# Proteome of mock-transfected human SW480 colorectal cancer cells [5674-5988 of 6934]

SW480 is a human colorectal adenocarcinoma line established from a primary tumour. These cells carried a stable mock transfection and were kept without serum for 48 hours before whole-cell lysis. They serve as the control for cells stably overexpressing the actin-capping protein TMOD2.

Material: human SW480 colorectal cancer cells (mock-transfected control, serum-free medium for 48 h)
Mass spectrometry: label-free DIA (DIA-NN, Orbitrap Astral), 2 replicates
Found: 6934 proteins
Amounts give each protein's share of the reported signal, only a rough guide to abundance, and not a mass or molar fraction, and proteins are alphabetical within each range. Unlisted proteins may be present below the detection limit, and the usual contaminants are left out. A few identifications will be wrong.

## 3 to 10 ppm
ABCC5 ATP-binding cassette sub-family C member 5 [O15440]
ABHD17B Alpha/beta hydrolase domain-containing protein 17B [Q5VST6]
ABI2 Abl interactor 2 [Q9NYB9]
ADCY3 Adenylate cyclase type 3 [O60266]
AGGF1 Angiogenic factor with G patch and FHA domains 1 [Q8N302]
AGTRAP Type-1 angiotensin II receptor-associated protein [Q6RW13]
AHCYL2 Adenosylhomocysteinase 3 [Q96HN2]
AHR Aryl hydrocarbon receptor [P35869]
AKTIP AKT-interacting protein [Q9H8T0]
ALAS1 5-aminolevulinate synthase, non-specific, mitochondrial [P13196]
AMZ2 Archaemetzincin-2 [Q86W34]
ANGEL2 Protein angel homolog 2 [Q5VTE6]
ANKH Mineralization regulator ANKH [Q9HCJ1]
ANKRD11 Ankyrin repeat domain-containing protein 11 [Q6UB99]
ANKRD46 Ankyrin repeat domain-containing protein 46 [Q86W74]
ANKRD52 Serine/threonine-protein phosphatase 6 regulatory ankyrin repeat subunit C [Q8NB46]
AP5S1 AP-5 complex subunit sigma-1 [Q9NUS5]
ARFGEF3 Brefeldin A-inhibited guanine nucleotide-exchange protein 3 [Q5TH69]
ARG1 Arginase-1 [P05089]
ARHGEF3 Rho guanine nucleotide exchange factor 3 [Q9NR81]
ATG13 Autophagy-related protein 13 [O75143]
ATG14 Beclin 1-associated autophagy-related key regulator [Q6ZNE5]
ATG2A Autophagy-related protein 2 homolog A [Q2TAZ0]
ATRAID All-trans retinoic acid-induced differentiation factor [Q6UW56]
BBS2 BBSome complex member BBS2 [Q9BXC9]
BCL2L2 Bcl-2-like protein 2 [Q92843]
BLTP3B Bridge-like lipid transfer protein family member 3B [A0JNW5]
BMP2K BMP-2-inducible protein kinase [Q9NSY1]
BRD7 Bromodomain-containing protein 7 [Q9NPI1]
BST2 Bone marrow stromal antigen 2 [Q10589]
CABIN1 Calcineurin-binding protein cabin-1 [Q9Y6J0]
CAMK2G Calcium/calmodulin-dependent protein kinase type II subunit gamma [Q13555]
CAMKK2 Calcium/calmodulin-dependent protein kinase kinase 2 [Q96RR4]
CAMKV CaM kinase-like vesicle-associated protein [Q8NCB2]
CAP2 Adenylyl cyclase-associated protein 2 [P40123]
CASC3 Protein CASC3 [O15234]
CCDC88C Protein Daple [Q9P219]
CCNC Cyclin-C [P24863]
CD320 CD320 antigen [Q9NPF0]
CDAN1 Codanin-1 [Q8IWY9]
CDC25C M-phase inducer phosphatase 3 [P30307]
CDC37L1 Hsp90 co-chaperone Cdc37-like 1 [Q7L3B6]
CDK19 Cyclin-dependent kinase 19 [Q9BWU1]
CENPC Centromere protein C [Q03188]
CENPE Centromere-associated protein E [Q02224]
CENPP Centromere protein P [Q6IPU0]
CENPQ Centromere protein Q [Q7L2Z9]
CFAP97 Cilia- and flagella-associated protein 97 [Q9P2B7]
CGN Cingulin [Q9P2M7]
CHD2 Chromodomain-helicase-DNA-binding protein 2 [O14647]
CLCN2 Chloride channel protein 2 [P51788]
CLDN3 Claudin-3 [O15551]
CLEC11A C-type lectin domain family 11 member A [Q9Y240]
CLEC16A Protein CLEC16A [Q2KHT3]
CLN5 Bis(monoacylglycero)phosphate synthase CLN5 [O75503]
CNKSR1 Connector enhancer of kinase suppressor of ras 1 [Q969H4]
COMMD5 COMM domain-containing protein 5 [Q9GZQ3]
COQ4 Ubiquinone biosynthesis protein COQ4 homolog, mitochondrial [Q9Y3A0]
CREBBP CREB-binding protein [Q92793]
CROCC2 Ciliary rootlet coiled-coil protein 2 [H7BZ55]
CSTF2 Cleavage stimulation factor subunit 2 [P33240]
CWC27 Spliceosome-associated protein CWC27 homolog [Q6UX04]
CYB5R2 NADH-cytochrome b5 reductase 2 [Q6BCY4]
CYHR1 Cysteine and histidine-rich protein 1 [Q6ZMK1]
DCAF5 DDB1- and CUL4-associated factor 5 [Q96JK2]
DCP2 m7GpppN-mRNA hydrolase [Q8IU60]
DCUN1D4 DCN1-like protein 4 [Q92564]
DGKE Diacylglycerol kinase epsilon [P52429]
DNA2 DNA replication ATP-dependent helicase/nuclease DNA2 [P51530]
DNAJB14 DnaJ homolog subfamily B member 14 [Q8TBM8]
DOK1 Docking protein 1 [Q99704]
DST Dystonin [Q03001]
DVL1/DVL1P1 Segment polarity protein dishevelled homolog DVL-1 [O14640]
EFR3A Protein EFR3 homolog A [Q14156]
ENO3 Beta-enolase [P13929]
EPHA4 Ephrin type-A receptor 4 [P54764]
EPHB2 Ephrin type-B receptor 2 [P29323]
EPHB3 Ephrin type-B receptor 3 [P54753]
ERCC4 DNA repair endonuclease XPF [Q92889]
ETFDH Electron transfer flavoprotein-ubiquinone oxidoreductase, mitochondrial [Q16134]
FAM120C Constitutive coactivator of PPAR-gamma-like protein 2 [Q9NX05]
FAM83G Protein FAM83G [A6ND36]
FANCG Fanconi anemia group G protein [O15287]
FARP2 FERM, ARHGEF and pleckstrin domain-containing protein 2 [O94887]
FARS2 Phenylalanine--tRNA ligase, mitochondrial [O95363]
FBLIM1 Filamin-binding LIM protein 1 [Q8WUP2]
FBXL20 F-box/LRR-repeat protein 20 [Q96IG2]
FBXL3 F-box/LRR-repeat protein 3 [Q9UKT7]
FBXL6 F-box/LRR-repeat protein 6 [Q8N531]
FBXO3 F-box only protein 3 [Q9UK99]
FBXO46 F-box only protein 46 [Q6PJ61]
FBXW9 F-box/WD repeat-containing protein 9 [Q5XUX1]
FEM1B Protein fem-1 homolog B [Q9UK73]
FGFR1OP2 FGFR1 oncogene partner 2 [Q9NVK5]
FKRP Ribitol 5-phosphate transferase FKRP [Q9H9S5]
FLVCR1 Choline/ethanolamine transporter FLVCR1 [Q9Y5Y0]
FOSL2 Fos-related antigen 2 [P15408]
FSD1L FSD1-like protein [Q9BXM9]
FZD7 Frizzled-7 [O75084]
FZR1 Fizzy-related protein homolog [Q9UM11]
GBA2 Non-lysosomal glucosylceramidase [Q9HCG7]
GCHFR GTP cyclohydrolase 1 feedback regulatory protein [P30047]
GGA3 ADP-ribosylation factor-binding protein GGA3 [Q9NZ52]
GLCE D-glucuronyl C5-epimerase [O94923]
GOLM2 Protein GOLM2 [Q6P4E1]
GPC4 Glypican-4 [O75487]
GPR155 Lysosomal cholesterol signaling protein [Q7Z3F1]
GPSM1 G-protein-signaling modulator 1 [Q86YR5]
GSTT1 Glutathione S-transferase theta-1 [P30711]
GTPBP2 GTP-binding protein 2 [Q9BX10]
GUF1 Translation factor GUF1, mitochondrial [Q8N442]
HDAC5 Histone deacetylase 5 [Q9UQL6]
HDAC8 Histone deacetylase 8 [Q9BY41]
HEATR6 HEAT repeat-containing protein 6 [Q6AI08]
HECTD4 Probable E3 ubiquitin-protein ligase HECTD4 [Q9Y4D8]
HIBADH 3-hydroxyisobutyrate dehydrogenase, mitochondrial [P31937]
HIRA Protein HIRA [P54198]
HIRIP3 HIRA-interacting protein 3 [Q9BW71]
HMG20B SWI/SNF-related matrix-associated actin-dependent regulator of chromatin subfamily E member 1-related [Q9P0W2]
HPS5 BLOC-2 complex member HPS5 [Q9UPZ3]
HYCC1 Hyccin [Q9BYI3]
HYPK Huntingtin-interacting protein K [Q9NX55]
IBTK Inhibitor of Bruton tyrosine kinase [Q9P2D0]
IDUA Alpha-L-iduronidase [P35475]
IFT70B Intraflagellar transport protein 70B [Q8N4P2]
IL1RAP Interleukin-1 receptor accessory protein [Q9NPH3]
INSR Insulin receptor [P06213]
INTS8 Integrator complex subunit 8 [Q75QN2]
IPO13 Importin-13 [O94829]
IRAK4 Interleukin-1 receptor-associated kinase 4 [Q9NWZ3]
KCTD10 BTB/POZ domain-containing adapter for CUL3-mediated RhoA degradation protein 3 [Q9H3F6]
KCTD14 BTB/POZ domain-containing protein KCTD14 [Q9BQ13]
KDELR3 ER lumen protein-retaining receptor 3 [O43731]
KHNYN Protein KHNYN [O15037]
KIDINS220 Kinase D-interacting substrate of 220 kDa [Q9ULH0]
KIZ Centrosomal protein kizuna [Q2M2Z5]
KLHL11 Kelch-like protein 11 [Q9NVR0]
KMT2B Histone-lysine N-methyltransferase 2B [Q9UMN6]
LAMB3 Laminin subunit beta-3 [Q13751]
LAMP2 Lysosome-associated membrane glycoprotein 2 [P13473]
LATS1 Serine/threonine-protein kinase LATS1 [O95835]
LDB1 LIM domain-binding protein 1 [Q86U70]
LIN54 Protein lin-54 homolog [Q6MZP7]
LIPA Lysosomal acid lipase/cholesteryl ester hydrolase [P38571]
LPIN3 Phosphatidate phosphatase LPIN3 [Q9BQK8]
LRRN4 Leucine-rich repeat neuronal protein 4 [Q8WUT4]
MBD4 Methyl-CpG-binding domain protein 4 [O95243]
MBOAT2 Membrane-bound glycerophospholipid O-acyltransferase 2 [Q6ZWT7]
MEAK7 MTOR-associated protein MEAK7 [Q6P9B6]
MED13L Mediator of RNA polymerase II transcription subunit 13-like [Q71F56]
METTL15 12S rRNA N(4)-cytidine methyltransferase METTL15 [A6NJ78]
MIF4GD MIF4G domain-containing protein [A9UHW6]
MIS12 Protein MIS12 homolog [Q9H081]
MMAA Methylmalonic aciduria type A protein, mitochondrial [Q8IVH4]
MMP15 Matrix metalloproteinase-15 [P51511]
MMS22L Protein MMS22-like [Q6ZRQ5]
MRPL27 Large ribosomal subunit protein bL27m [Q9P0M9]
MRPL52 Large ribosomal subunit protein mL52 [Q86TS9]
MRPS18A Large ribosomal subunit protein mL66 [Q9NVS2]
MRTFA Myocardin-related transcription factor A [Q969V6]
MSL1 Male-specific lethal 1 homolog [Q68DK7]
MSL2 E3 ubiquitin-protein ligase MSL2 [Q9HCI7]
MT-ND5 NADH-ubiquinone oxidoreductase chain 5 [P03915]
MTARC1 Mitochondrial amidoxime-reducing component 1 [Q5VT66]
MTFMT Methionyl-tRNA formyltransferase, mitochondrial [Q96DP5]
MTUS1 Microtubule-associated tumor suppressor 1 [Q9ULD2]
MUS81 Structure-specific endonuclease subunit MUS81 [Q96NY9]
MYO5B Unconventional myosin-Vb [Q9ULV0]
NAAA N-acylethanolamine-hydrolyzing acid amidase [Q02083]
NAV1 Neuron navigator 1 [Q8NEY1]
NBEAL2 Neurobeachin-like protein 2 [Q6ZNJ1]
NCOA2 Nuclear receptor coactivator 2 [Q15596]
NEIL3 Endonuclease 8-like 3 [Q8TAT5]
NHEJ1 Non-homologous end-joining factor 1 [Q9H9Q4]
NKIRAS1 NF-kappa-B inhibitor-interacting Ras-like protein 1 [Q9NYS0]
NLRX1 NLR family member X1 [Q86UT6]
NPRL3 GATOR1 complex protein NPRL3 [Q12980]
NRBF2 Nuclear receptor-binding factor 2 [Q96F24]
NUP42 Nucleoporin NUP42 [O15504]
OBI1 ORC ubiquitin ligase 1 [Q5W0B1]
PAN2 PAN2-PAN3 deadenylation complex catalytic subunit PAN2 [Q504Q3]
PAPOLG Poly(A) polymerase gamma [Q9BWT3]
PBXIP1 Pre-B-cell leukemia transcription factor-interacting protein 1 [Q96AQ6]
PCYOX1L Prenylcysteine oxidase 1-like [Q8NBM8]
PDE8A High affinity cAMP-specific and IBMX-insensitive 3',5'-cyclic phosphodiesterase 8A [O60658]
PDSS1 All trans-polyprenyl-diphosphate synthase PDSS1 [Q5T2R2]
PECR Peroxisomal trans-2-enoyl-CoA reductase [Q9BY49]
PFDN5 Prefoldin subunit 5 [Q99471]
PGAP4 GPI-N-acetylgalactosamine transferase PGAP4 [Q9BRR3]
PHLDB3 Pleckstrin homology-like domain family B member 3 [Q6NSJ2]
PI4KB Phosphatidylinositol 4-kinase beta [Q9UBF8]
PIAS4 E3 SUMO-protein ligase PIAS4 [Q8N2W9]
PIK3CB Phosphatidylinositol 4,5-bisphosphate 3-kinase catalytic subunit beta isoform [P42338]
PLBD1 Phospholipase B-like 1 [Q6P4A8]
PLXNB1 Plexin-B1 [O43157]
PNMA1 Paraneoplastic antigen Ma1 [Q8ND90]
POFUT2 GDP-fucose protein O-fucosyltransferase 2 [Q9Y2G5]
POLR3D DNA-directed RNA polymerase III subunit RPC4 [P05423]
POP7 Ribonuclease P protein subunit p20 [O75817]
PPIP5K1 Inositol hexakisphosphate and diphosphoinositol-pentakisphosphate kinase 1 [Q6PFW1]
PPM1L Protein phosphatase 1L [Q5SGD2]
PPP1R3D Protein phosphatase 1 regulatory subunit 3D [O95685]
PPP2R5A Serine/threonine-protein phosphatase 2A 56 kDa regulatory subunit alpha isoform [Q15172]
PPP3CB Serine/threonine-protein phosphatase 2B catalytic subunit beta isoform [P16298]
PPT2 Lysosomal thioesterase PPT2 [Q9UMR5]
PRELID3B PRELI domain containing protein 3B [Q9Y3B1]
PRKRIP1 PRKR-interacting protein 1 [Q9H875]
PROX1 Prospero homeobox protein 1 [Q92786]
PSD3 PH and SEC7 domain-containing protein 3 [Q9NYI0]
PSRC1 Proline/serine-rich coiled-coil protein 1 [Q6PGN9]
PSTPIP2 Proline-serine-threonine phosphatase-interacting protein 2 [Q9H939]
PTK2B Protein-tyrosine kinase 2-beta [Q14289]
PTPRG Receptor-type tyrosine-protein phosphatase gamma [P23470]
PTPRK Receptor-type tyrosine-protein phosphatase kappa [Q15262]
PUS3 tRNA pseudouridine(38/39) synthase [Q9BZE2]
QPRT Nicotinate-nucleotide pyrophosphorylase [carboxylating] [Q15274]
R3HCC1 R3H and coiled-coil domain-containing protein 1 [Q9Y3T6]
RAB11FIP5 Rab11 family-interacting protein 5 [Q9BXF6]
RAB17 Ras-related protein Rab-17 [Q9H0T7]
RABEP2 Rab GTPase-binding effector protein 2 [Q9H5N1]
RABL2A Rab-like protein 2A [Q9UBK7]
RALGPS2 Ras-specific guanine nucleotide-releasing factor RalGPS2 [Q86X27]
RANBP6 Ran-binding protein 6 [O60518]
RASAL2 Ras GTPase-activating protein nGAP [Q9UJF2]
RASSF1 Ras association domain-containing protein 1 [Q9NS23]
RBM47 RNA-binding protein 47 [A0AV96]
RC3H1 Roquin-1 [Q5TC82]
RCOR3 REST corepressor 3 [Q9P2K3]
RECQL4 ATP-dependent DNA helicase Q4 [O94761]
RELB Transcription factor RelB [Q01201]
RESF1 Retroelement silencing factor 1 [Q9HCM1]
RFX3 Transcription factor RFX3 [P48380]
RFX5 DNA-binding protein RFX5 [P48382]
RING1 E3 ubiquitin-protein ligase RING1 [Q06587]
RNASEH2C Ribonuclease H2 subunit C [Q8TDP1]
ROR2 Tyrosine-protein kinase transmembrane receptor ROR2 [Q01974]
RPS24 Small ribosomal subunit protein eS24 [P62847]
RSRC1 Serine/Arginine-related protein 53 [Q96IZ7]
SCAPER S phase cyclin A-associated protein in the endoplasmic reticulum [Q9BY12]
SCML2 Sex comb on midleg-like protein 2 [Q9UQR0]
SEPSECS O-phosphoseryl-tRNA(Sec) selenium transferase [Q9HD40]
SESN2 Sestrin-2 [P58004]
SETDB1 Histone-lysine N-methyltransferase SETDB1 [Q15047]
SH2B1 SH2B adapter protein 1 [Q9NRF2]
SH3PXD2B SH3 and PX domain-containing protein 2B [A1X283]
SHB SH2 domain-containing adapter protein B [Q15464]
SHROOM2 Protein Shroom2 [Q13796]
SIK3 Serine/threonine-protein kinase SIK3 [Q9Y2K2]
SIN3B Paired amphipathic helix protein Sin3b [O75182]
SIRT6 NAD-dependent protein deacylase sirtuin-6 [Q8N6T7]
SKA2 Spindle and kinetochore-associated protein 2 [Q8WVK7]
SLC25A44 Solute carrier family 25 member 44 [Q96H78]
SLC33A1 Acetyl-coenzyme A transporter 1 [O00400]
SLC39A6 Zinc transporter ZIP6 [Q13433]
SLC6A8 Sodium- and chloride-dependent creatine transporter 1 [P48029]
SNAP47 Synaptosomal-associated protein 47 [Q5SQN1]
SNAPC4 snRNA-activating protein complex subunit 4 [Q5SXM2]
SNCG Gamma-synuclein [O76070]
SNIP1 Smad nuclear-interacting protein 1 [Q8TAD8]
SNRNP48 U11/U12 small nuclear ribonucleoprotein 48 kDa protein [Q6IEG0]
SORBS3 Vinexin [O60504]
SORL1 Sortilin-related receptor [Q92673]
SOX13 Transcription factor SOX-13 [Q9UN79]
SPATA13 Spermatogenesis-associated protein 13 [Q96N96]
SPIRE1 Protein spire homolog 1 [Q08AE8]
SRGAP1 SLIT-ROBO Rho GTPase-activating protein 1 [Q7Z6B7]
SSH1 Protein phosphatase Slingshot homolog 1 [Q8WYL5]
SSX2IP Afadin- and alpha-actinin-binding protein [Q9Y2D8]
ST3GAL4 CMP-N-acetylneuraminate-beta-galactosamide-alpha-2,3-sialyltransferase 4 [Q11206]
STX18 Syntaxin-18 [Q9P2W9]
STXBP4 Syntaxin-binding protein 4 [Q6ZWJ1]
SUPT7L STAGA complex 65 subunit gamma [O94864]
TAF5L TAF5-like RNA polymerase II p300/CBP-associated factor-associated factor 65 kDa subunit 5L [O75529]
TARS3 Threonine--tRNA ligase 2, cytoplasmic [A2RTX5]
TASOR2 Protein TASOR 2 [Q5VWN6]
TC2N Tandem C2 domains nuclear protein [Q8N9U0]
TCF25 Ribosome quality control complex subunit TCF25 [Q9BQ70]
TFPT TCF3 fusion partner [P0C1Z6]
TJAP1 Tight junction-associated protein 1 [Q5JTD0]
TLE5 TLE family member 5 [Q08117]
TMEM131 Transmembrane protein 131 [Q92545]
TMEM222 Transmembrane protein 222 [Q9H0R3]
TNRC6A Trinucleotide repeat-containing gene 6A protein [Q8NDV7]
TPM2 Tropomyosin beta chain [P07951]
TRAPPC11 Trafficking protein particle complex subunit 11 [Q7Z392]
TRAPPC5 Trafficking protein particle complex subunit 5 [Q8IUR0]
TRIM27 Zinc finger protein RFP [P14373]
TRIM36 E3 ubiquitin-protein ligase TRIM36 [Q9NQ86]
TRNAU1AP tRNA selenocysteine 1-associated protein 1 [Q9NX07]
TSC22D4 TSC22 domain family protein 4 [Q9Y3Q8]
TTC13 Tetratricopeptide repeat protein 13 [Q8NBP0]
TTL Tubulin--tyrosine ligase [Q8NG68]
TYSND1 Peroxisomal leader peptide-processing protease [Q2T9J0]
UBR3 E3 ubiquitin-protein ligase UBR3 [Q6ZT12]
UBXN10 UBX domain-containing protein 10 [Q96LJ8]
UBXN4 UBX domain-containing protein 4 [Q92575]
UQCC4 Ubiquinol-cytochrome c reductase complex assembly factor 4 [Q4G0I0]
USP32 Ubiquitin carboxyl-terminal hydrolase 32 [Q8NFA0]
WASF1 Actin-binding protein WASF1 [Q92558]
WDR59 GATOR2 complex protein WDR59 [Q6PJI9]
WEE1 Wee1-like protein kinase [P30291]
WNK2 Serine/threonine-protein kinase WNK2 [Q9Y3S1]
WRAP53 Telomerase Cajal body protein 1 [Q9BUR4]
ZAP70 Tyrosine-protein kinase ZAP-70 [P43403]
ZBTB10 Zinc finger and BTB domain-containing protein 10 [Q96DT7]
ZC3H12A Endoribonuclease ZC3H12A [Q5D1E8]
ZC3H3 Zinc finger CCCH domain-containing protein 3 [Q8IXZ2]
ZC3H8 Zinc finger CCCH domain-containing protein 8 [Q8N5P1]
ZCCHC3 Zinc finger CCHC domain-containing protein 3 [Q9NUD5]
ZDHHC14 Palmitoyltransferase ZDHHC14 [Q8IZN3]
ZNF217 Zinc finger protein 217 [O75362]
ZNF330 Zinc finger protein 330 [Q9Y3S2]
ZNF462 Zinc finger protein 462 [Q96JM2]
ZNF609 Zinc finger protein 609 [O15014]
ZNF724 Zinc finger protein 724 [A8MTY0]